Ankyrin repeat-containing protein C6C3.08 (SPAC6C3.08) in Schizosaccharomyces pombe [Q10311]

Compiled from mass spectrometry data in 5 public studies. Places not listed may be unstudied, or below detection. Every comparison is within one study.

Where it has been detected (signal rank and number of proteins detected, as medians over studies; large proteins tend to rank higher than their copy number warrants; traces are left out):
• cultured cells; no. 1300 of 2400 (3 studies, 1000 to 1500)

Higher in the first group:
• phosphate-free medium for 4 h vs before starvation [Schizosaccharomyces pombe whole-cell lysates]: 1.6×
• phosphate-free medium for 8 h vs before starvation [Schizosaccharomyces pombe whole-cell lysates]: 2.9×
• phosphate-free medium for 12 h vs before starvation [Schizosaccharomyces pombe whole-cell lysates]: 3.3×
• phosphate-free medium for 24 h vs before starvation [Schizosaccharomyces pombe whole-cell lysates]: 3.8×
• phosphate starvation for 12 h vs phosphate-replete medium [culture medium of Schizosaccharomyces pombe cells grown in defined synthetic medium for 12 h]: 2.3× (n=3)